# Outer nuclear layer versus photoreceptor segments in the mouse retina [1-209 of 2098]

Two layers of the retina from 2.5-month-old control mice were compared: the outer nuclear layer, containing photoreceptor nuclei and cell bodies, and the photoreceptor segments, comprising the light-sensing outer segments and the mitochondria-rich inner segments. Both were obtained with a method that peels retinal layers apart.

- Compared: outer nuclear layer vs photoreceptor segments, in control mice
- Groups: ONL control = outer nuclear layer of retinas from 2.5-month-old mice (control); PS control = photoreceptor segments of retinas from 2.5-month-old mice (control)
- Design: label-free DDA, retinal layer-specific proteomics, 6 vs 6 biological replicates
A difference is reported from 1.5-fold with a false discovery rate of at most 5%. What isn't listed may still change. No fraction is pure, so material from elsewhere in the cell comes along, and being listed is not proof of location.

Of 3145 proteins compared, 1124 were higher and 974 lower in “ONL control” than in “PS control”.

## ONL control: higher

| symbol | name | fold change | replicates agreeing |
| --- | --- | --- | --- |
| Dnmt3a | DNA (cytosine-5)-methyltransferase 3A | 49-fold | 6/6 |
| Dkc1 | H/ACA ribonucleoprotein complex subunit DKC1 | 35-fold | 6/6 |
| Rnf2 | E3 ubiquitin-protein ligase RING2 | 34-fold | 6/6 |
| Smap | Small acidic protein | 32-fold | 6/6 |
| Rbmxl1 | RNA binding motif protein, X-linked-like-1 | 32-fold | 6/6 |
| Tcof1 | Treacle protein | 32-fold | 6/6 |
| Ddx46 | Probable ATP-dependent RNA helicase DDX46 | 28-fold | 6/6 |
| Rybp | RING1 and YY1-binding protein | 28-fold | 6/6 |
| Lbr | Delta(14)-sterol reductase LBR | 28-fold | 6/6 |
| Rbm10 | RNA-binding protein 10 | 27-fold | 6/6 |
| Usp39 | Ubiquitin carboxyl-terminal hydrolase 39 | 27-fold | 6/6 |
| Tfip11 | Tuftelin-interacting protein 11 | 26-fold | 6/6 |
| Stag2 | Cohesin subunit SA-2 | 26-fold | 6/6 |
| Nop16 | Nucleolar protein 16 | 25-fold | 6/6 |
| Nolc1 | Nucleolar and coiled-body phosphoprotein 1 | 25-fold | 6/6 |
| Msh3 | DNA mismatch repair protein Msh3 | 24-fold | 6/6 |
| Znf22 | Zinc finger protein 22 | 24-fold | 6/6 |
| Mpp1 | 55 kDa erythrocyte membrane protein | 23-fold | 6/6 |
| Ppp4r2 | Serine/threonine-protein phosphatase 4 regulatory subunit 2 | 23-fold | 6/6 |
| Smarce1 | SWI/SNF-related matrix-associated actin-dependent regulator of chromatin subfamily E member 1 | 22-fold | 6/6 |
| Iws1 | Protein IWS1 homolog | 21-fold | 6/6 |
| Terf2ip | Telomeric repeat-binding factor 2-interacting protein 1 | 19-fold | 6/6 |
| Prpf3 | U4/U6 small nuclear ribonucleoprotein Prp3 | 19-fold | 6/6 |
| Supt4h1a | Transcription elongation factor SPT4-A | 19-fold | 6/6 |
| Armc6 | Armadillo repeat-containing protein 6 | 18-fold | 6/6 |
| Cmas | N-acylneuraminate cytidylyltransferase | 18-fold | 6/6 |
| Cadm3 | Cell adhesion molecule 3 | 18-fold | 6/6 |
| Dpf3 | Zinc finger protein DPF3 | 18-fold | 6/6 |
| Wbp11 | WW domain-binding protein 11 | 17-fold | 6/6 |
| Selenoh | Selenoprotein H | 17-fold | 6/6 |
| Thrap3 | Thyroid hormone receptor-associated protein 3 | 17-fold | 6/6 |
| Ddx42 | ATP-dependent RNA helicase DDX42 | 17-fold | 6/6 |
| Chd4 | Chromodomain-helicase-DNA-binding protein 4 | 17-fold | 6/6 |
| Pals2 | Protein PALS2 | 17-fold | 6/6 |
| Vrk1 | Serine/threonine-protein kinase VRK1 | 17-fold | 6/6 |
| Akap8 | A-kinase anchor protein 8 | 17-fold | 6/6 |
| H1-0 | Histone H1.0 | 17-fold | 6/6 |
| Rps6ka5 | Ribosomal protein S6 kinase alpha-5 | 17-fold | 6/6 |
| Prpf38b | Pre-mRNA-splicing factor 38B | 16-fold | 6/6 |
| Ctr9 | RNA polymerase-associated protein CTR9 homolog | 16-fold | 6/6 |
| Epb41l3 | Band 4.1-like protein 3 | 16-fold | 6/6 |
| Hmgn2 | Non-histone chromosomal protein HMG-17 | 16-fold | 6/6 |
| Hmgn1 | Non-histone chromosomal protein HMG-14 | 16-fold | 6/6 |
| Cstf1 | Cleavage stimulation factor subunit 1 | 16-fold | 6/6 |
| Igsf11 | Immunoglobulin superfamily member 11 | 16-fold | 6/6 |
| Ctcf | Transcriptional repressor CTCF | 16-fold | 6/6 |
| Cwf19l1 | CWF19-like protein 1 | 16-fold | 6/6 |
| Rcc2 | Protein RCC2 | 15-fold | 6/6 |
| Eed | Polycomb protein EED | 15-fold | 6/6 |
| Brix1 | Ribosome biogenesis protein BRX1 homolog | 15-fold | 6/6 |
| Chlsn | Cholesin | 15-fold | 6/6 |
| Polr2g | DNA-directed RNA polymerase II subunit RPB7 | 15-fold | 6/6 |
| Son | Protein SON | 15-fold | 6/6 |
| Mettl3 | N(6)-adenosine-methyltransferase catalytic subunit METTL3 | 15-fold | 6/6 |
| Ppp1r8 | Nuclear inhibitor of protein phosphatase 1 | 15-fold | 6/6 |
| Hbb-b2 | Hemoglobin subunit beta-2 | 15-fold | 6/6 |
| Abat | 4-aminobutyrate aminotransferase, mitochondrial | 15-fold | 6/6 |
| Srrm1 | Serine/arginine repetitive matrix protein 1 | 15-fold | 6/6 |
| Vrk3 | Serine/threonine-protein kinase VRK3 | 15-fold | 6/6 |
| Gpalpp1 | GPALPP motifs-containing protein 1 | 14-fold | 6/6 |
| Cdc73 | Parafibromin | 14-fold | 6/6 |

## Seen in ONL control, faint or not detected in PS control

| symbol | protein name | replicates detected |
| --- | --- | --- |
| Sp3 | Transcription factor Sp3 | 6/6 |
| Kmt5c | Histone-lysine N-methyltransferase KMT5C | 6/6 |
| Rbm27 | RNA-binding protein 27 | 6/6 |
| Nfatc2ip | NFATC2-interacting protein | 6/6 |
| Q80WR5 | UPF0688 protein C1orf174 homolog | 6/6 |
| Slc1a4 | Neutral amino acid transporter A | 6/6 |
| Prpf39 | Pre-mRNA-processing factor 39 | 6/6 |
| Ccdc59 | Thyroid transcription factor 1-associated protein 26 | 6/6 |
| Ddx56 | Probable ATP-dependent RNA helicase DDX56 | 6/6 |
| Dmap1 | DNA methyltransferase 1-associated protein 1 | 6/6 |
| D8Ertd738e | Leydig cell tumor 10 kDa protein homolog | 6/6 |
| Ramac | RNA guanine-N7 methyltransferase activating subunit | 6/6 |
| Flywch1 | FLYWCH-type zinc finger-containing protein 1 | 6/6 |
| Kbtbd11 | Kelch repeat and BTB domain-containing protein 11 | 6/6 |
| Ppm1d | Protein phosphatase 1D | 6/6 |
| Max | Protein max | 6/6 |
| Men1 | Menin | 6/6 |
| Cwc25 | Pre-mRNA-splicing factor CWC25 homolog | 6/6 |
| Chd1 | Chromodomain-helicase-DNA-binding protein 1 | 6/6 |
| Ank3 | Ankyrin-3 | 6/6 |
| Farp1 | FERM, ARHGEF and pleckstrin domain-containing protein 1 | 6/6 |
| Phip | PH-interacting protein | 6/6 |
| Smarcd2 | SWI/SNF-related matrix-associated actin-dependent regulator of chromatin subfamily D member 2 | 6/6 |
| Nup43 | Nucleoporin Nup43 | 6/6 |
| Znf629 | Zinc finger protein 629 | 6/6 |
| Bud23 | 18S rRNA (guanine-N(7))-methyltransferase | 6/6 |
| Bccip | BRCA2 and CDKN1A-interacting protein | 6/6 |
| Zmynd11 | Zinc finger MYND domain-containing protein 11 | 6/6 |
| Zgpat | Zinc finger CCCH-type with G patch domain-containing protein | 6/6 |
| Utp11 | Probable U3 small nucleolar RNA-associated protein 11 | 6/6 |
| Cbx5 | Chromobox protein homolog 5 | 6/6 |
| Zc3hc1 | Zinc finger C3HC-type protein 1 | 6/6 |
| Spcs1 | Signal peptidase complex subunit 1 | 6/6 |
| Abraxas1 | BRCA1-A complex subunit Abraxas 1 | 6/6 |
| Pcp2 | Purkinje cell protein 2 | 5/6 |
| Rrp7a | Ribosomal RNA-processing protein 7 homolog A | 6/6 |
| Znf768 | Zinc finger protein 768 | 6/6 |
| Nelfb | Negative elongation factor B | 6/6 |
| Pbx3 | Pre-B-cell leukemia transcription factor 3 | 6/6 |
| Lemd3 | Inner nuclear membrane protein Man1 | 6/6 |
| Isg20l2 | Interferon-stimulated 20 kDa exonuclease-like 2 | 6/6 |
| Wiz | Protein Wiz | 6/6 |
| Znf385b | Zinc finger protein 385B | 6/6 |
| Sun1 | SUN domain-containing protein 1 | 6/6 |
| Pigt | GPI-anchor transamidase component PIGT | 5/6 |
| Carnmt1 | Carnosine N-methyltransferase | 6/6 |
| Phf14 | PHD finger protein 14 | 6/6 |
| Pias1 | E3 SUMO-protein ligase PIAS1 | 6/6 |
| Kat7 | Histone acetyltransferase KAT7 | 6/6 |
| Nup35 | Nucleoporin NUP35 | 6/6 |
| Use1 | Vesicle transport protein USE1 | 6/6 |
| Syf2 | Pre-mRNA-splicing factor SYF2 | 5/6 |
| Abcg2 | Broad substrate specificity ATP-binding cassette transporter ABCG2 | 6/6 |
| Zc3h13 | Zinc finger CCCH domain-containing protein 13 | 6/6 |
| Fam204a | Protein FAM204A | 5/6 |
| Arid4b | AT-rich interactive domain-containing protein 4B | 6/6 |
| Tma16 | Translation machinery-associated protein 16 | 6/6 |
| Myt1 | Myelin transcription factor 1 | 6/6 |
| Actr8 | Actin-related protein 8 | 6/6 |
| Rfx1 | MHC class II regulatory factor RFX1 | 6/6 |
| Sfswap | Splicing factor, suppressor of white-apricot homolog | 6/6 |

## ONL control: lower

| gene | description | fold change | replicates agreeing |
| --- | --- | --- | --- |
| Rom1 | Rod outer segment membrane protein 1 | 100-fold | 6/6 |
| Bbs4 | BBSome complex member BBS4 | 57-fold | 6/6 |
| Arl13b | ADP-ribosylation factor-like protein 13B | 53-fold | 5/5 |
| Cnga1 | Cyclic nucleotide-gated channel alpha-1 | 47-fold | 6/6 |
| Atad3a | ATPase family AAA domain-containing protein 3A | 45-fold | 6/6 |
| Dap3 | Small ribosomal subunit protein mS29 | 43-fold | 6/6 |
| Rho | Rhodopsin | 41-fold | 6/6 |
| Pon1 | Serum paraoxonase/arylesterase 1 | 39-fold | 6/6 |
| Nxnl1 | Nucleoredoxin-like protein 1 | 38-fold | 5/5 |
| Dnajc10 | DnaJ homolog subfamily C member 10 | 34-fold | 6/6 |
| Atp8a2 | Phospholipid-transporting ATPase IB | 30-fold | 6/6 |
| Opn1sw | Short-wave-sensitive opsin 1 | 29-fold | 6/6 |
| Pde6b | Rod cGMP-specific 3',5'-cyclic phosphodiesterase subunit beta | 29-fold | 6/6 |
| Comtd1 | Catechol O-methyltransferase domain-containing protein 1 | 29-fold | 5/5 |
| Sdhc | Succinate dehydrogenase cytochrome b560 subunit, mitochondrial | 28-fold | 4/4 |
| Gucy2e | Retinal guanylyl cyclase 1 | 26-fold | 6/6 |
| Abcf2 | ATP-binding cassette sub-family F member 2 | 25-fold | 6/6 |
| Cnga3 | Cyclic nucleotide-gated channel alpha-3 | 25-fold | 4/4 |
| Cetn3 | Centrin-3 | 24-fold | 5/5 |
| Ndufa2 | NADH dehydrogenase [ubiquinone] 1 alpha subcomplex subunit 2 | 24-fold | 5/5 |
| Prom1 | Prominin-1 | 24-fold | 6/6 |
| Ptges2 | Prostaglandin E synthase 2 | 24-fold | 6/6 |
| Rgs9bp | Regulator of G-protein signaling 9-binding protein | 23-fold | 6/6 |
| Cep135 | Centrosomal protein of 135 kDa | 23-fold | 6/6 |
| Endog | Endonuclease G, mitochondrial | 22-fold | 6/6 |
| Ptpmt1 | Phosphatidylglycerophosphatase and protein-tyrosine phosphatase 1 | 22-fold | 6/6 |
| Ttc8 | Tetratricopeptide repeat protein 8 | 22-fold | 6/6 |
| Impg1 | Interphotoreceptor matrix proteoglycan 1 | 22-fold | 6/6 |
| Cdhr1 | Cadherin-related family member 1 | 21-fold | 6/6 |
| Ociad1 | OCIA domain-containing protein 1 | 20-fold | 6/6 |
| Rpl38 | Large ribosomal subunit protein eL38 | 20-fold | 6/6 |
| Cars2 | Probable cysteine--tRNA ligase, mitochondrial | 19-fold | 3/3 |
| Opn1mw | Medium-wave-sensitive opsin 1 | 19-fold | 6/6 |
| Mlycd | Malonyl-CoA decarboxylase, mitochondrial | 19-fold | 4/4 |
| Timm50 | Mitochondrial import inner membrane translocase subunit TIM50 | 19-fold | 6/6 |
| Slc30a9 | Proton-coupled zinc antiporter SLC30A9, mitochondrial | 19-fold | 6/6 |
| Ndufa4 | Cytochrome c oxidase subunit NDUFA4 | 17-fold | 6/6 |
| Hccs | Holocytochrome c-type synthase | 17-fold | 5/5 |
| Hars2 | Histidine--tRNA ligase, mitochondrial | 17-fold | 6/6 |
| Cisd1 | CDGSH iron-sulfur domain-containing protein 1 | 17-fold | 6/6 |
| Mtch2 | Mitochondrial carrier homolog 2 | 16-fold | 6/6 |
| Cep120 | Centrosomal protein of 120 kDa | 16-fold | 6/6 |
| Whrn | Whirlin | 16-fold | 4/4 |
| Bbs9 | Protein PTHB1 | 16-fold | 6/6 |
| Marchf5 | E3 ubiquitin-protein ligase MARCHF5 | 16-fold | 6/6 |
| Slc6a20a | Sodium- and chloride-dependent transporter XTRP3A | 16-fold | 4/4 |
| Pde6c | Cone cGMP-specific 3',5'-cyclic phosphodiesterase subunit alpha' | 16-fold | 6/6 |
| Apoo | MICOS complex subunit Mic26 | 15-fold | 6/6 |
| Ankrd33b | Ankyrin repeat domain-containing protein 33B | 15-fold | 6/6 |
| Spryd4 | SPRY domain-containing protein 4 | 15-fold | 6/6 |
| Ndufa8 | NADH dehydrogenase [ubiquinone] 1 alpha subcomplex subunit 8 | 14-fold | 6/6 |
| Tmem11 | Transmembrane protein 11, mitochondrial | 14-fold | 4/4 |
| Rilp | Rab-interacting lysosomal protein | 14-fold | 6/6 |
| Ak2 | Adenylate kinase 2, mitochondrial | 14-fold | 4/4 |
| Atp5mg | ATP synthase F(0) complex subunit g, mitochondrial | 14-fold | 6/6 |
| Tmem143 | Transmembrane protein 143 | 14-fold | 5/5 |
| Tomm40 | Mitochondrial import receptor subunit TOM40 homolog | 14-fold | 6/6 |
| Gnat2 | Guanine nucleotide-binding protein G(t) subunit alpha-2 | 14-fold | 6/6 |
| Pycr2 | Pyrroline-5-carboxylate reductase 2 | 14-fold | 6/6 |
| Sco1 | Protein SCO1 homolog, mitochondrial | 14-fold | 3/3 |
| Ssbp1 | Single-stranded DNA-binding protein, mitochondrial | 13-fold | 6/6 |

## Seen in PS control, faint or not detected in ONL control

| gene | protein | replicates detected |
| --- | --- | --- |
| Pde8a | High affinity cAMP-specific and IBMX-insensitive 3',5'-cyclic phosphodiesterase 8A | 6/6 |
| Ndufa3 | NADH dehydrogenase [ubiquinone] 1 alpha subcomplex subunit 3 | 6/6 |
| Mrps31 | Small ribosomal subunit protein mS31 | 6/6 |
| Cox15 | Heme A synthase COX15 | 6/6 |
| Kgd4 | Alpha-ketoglutarate dehydrogenase component 4 | 6/6 |
| Isca1 | Iron-sulfur cluster assembly 1 homolog, mitochondrial | 6/6 |
| Mtif2 | Translation initiation factor IF-2, mitochondrial | 6/6 |
| Dars2 | Aspartate--tRNA ligase, mitochondrial | 6/6 |
| Amotl1 | Angiomotin-like protein 1 | 5/6 |
| Plcxd2 | PI-PLC X domain-containing protein 2 | 6/6 |
| Mrpl39 | Large ribosomal subunit protein mL39 | 6/6 |
| Trmu | Mitochondrial tRNA-specific 2-thiouridylase 1 | 6/6 |
| Mpv17 | Mitochondrial inner membrane protein Mpv17 | 6/6 |
| Card19 | Caspase recruitment domain-containing protein 19 | 6/6 |
| Odf2 | Outer dense fiber protein 2 | 6/6 |
| Mavs | Mitochondrial antiviral-signaling protein | 6/6 |
| Ppox | Protoporphyrinogen oxidase | 6/6 |
| Coq5 | 2-methoxy-6-polyprenyl-1,4-benzoquinol methylase, mitochondrial | 6/6 |
| Ndufb6 | NADH dehydrogenase [ubiquinone] 1 beta subcomplex subunit 6 | 6/6 |
| Cep76 | Centrosomal protein of 76 kDa | 6/6 |
| Wrap73 | WD repeat-containing protein WRAP73 | 6/6 |
| Mrps7 | Small ribosomal subunit protein uS7m | 6/6 |
| A2m | Alpha-2-macroglobulin-P | 5/6 |
| Ccm2 | Cerebral cavernous malformations protein 2 homolog | 5/6 |
| Coq3 | Ubiquinone biosynthesis O-methyltransferase, mitochondrial | 6/6 |
| B3galt6 | Beta-1,3-galactosyltransferase 6 | 6/6 |

The nuclear layer is richer in chromatin, splicing and nucleolar proteins such as DNMT3A, dyskerin, RING2, treacle and PRP3. The segments are richer in outer-segment and ciliary proteins (ROM1, rhodopsin, CNGA1, BBS4, ARL13B, prominin-1) and in mitochondrial proteins, including respiratory chain subunits and mitochondrial ribosome components. Separation is imperfect, so some proteins reach each fraction by carryover, and Müller glia processes run through both layers.